Rrs1 Ribosome biogenesis regulatory protein homolog in Rattus norvegicus

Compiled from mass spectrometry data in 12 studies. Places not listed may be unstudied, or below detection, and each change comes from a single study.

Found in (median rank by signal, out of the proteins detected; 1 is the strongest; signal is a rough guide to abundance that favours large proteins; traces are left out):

INS-1 cells	rank 1200 of 5000 (1 study)
INS-1 832/13 cells	rank 1100 of 3200 (1 study)
heart primordium	rank 2200 of 7200 (1 study)
atrial cardiomyocytes	rank 1900 of 4400 (1 study)
bone marrow mesenchymal stromal cells	rank 2700 of 7300 (1 study)
INS-1E cells	rank 3200 of 10000 (1 study)
RCS cells	rank 2000 of 3400 (1 study)
oligodendrocyte precursor cells	rank 2000 of 3400 (1 study)
cardiomyocytes	rank 2700 of 5500 (1 study)
primitive heart tube	rank 3200 of 7100 (1 study)

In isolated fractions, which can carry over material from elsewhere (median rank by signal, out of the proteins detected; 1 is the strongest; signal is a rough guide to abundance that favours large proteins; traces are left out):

INS-1E cells, nucleus	rank 950 of 9300 (1 study)
L6 myoblasts, membranes	rank 1200 of 6200 (1 study)

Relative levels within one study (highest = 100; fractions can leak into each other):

fractions of INS-1E cells: nucleus 100, whole 13, membranes 7, cytoplasm 2

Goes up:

neonatal rat ventricular myocytes in culture; Tbx18 transduction vs GFP transduction: 1.5x (n=5)

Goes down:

membrane-enriched fraction of rat L6 myoblast cell line differentiated into myotubes; 1 day of differentiation vs undifferentiated myoblasts: 1.4x (n=3)
membrane-enriched fraction of rat L6 myoblast cell line differentiated into myotubes; 3 days of differentiation vs undifferentiated myoblasts: 1.9x (n=3)
membrane-enriched fraction of rat L6 myoblast cell line differentiated into myotubes; 7-day myotubes vs undifferentiated myoblasts: 1.8x (n=3)

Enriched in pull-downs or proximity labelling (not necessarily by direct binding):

streptavidin pull-downs of biotinylated proteins from neonatal rat ventricular cardiomyocytes expressing BioID2; Cypher-BioID2 pull-down vs BioID2 alone: 3.7x (n=3)

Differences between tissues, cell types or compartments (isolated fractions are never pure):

Rattus norvegicus INS-1E cells; cytoplasm vs total lysate: 7.9x lower (n=3)
Rattus norvegicus INS-1E cells; membrane fraction vs total lysate: 2x lower (n=3)
Rattus norvegicus INS-1E cells; nucleus vs total lysate: 7.2x higher (n=3)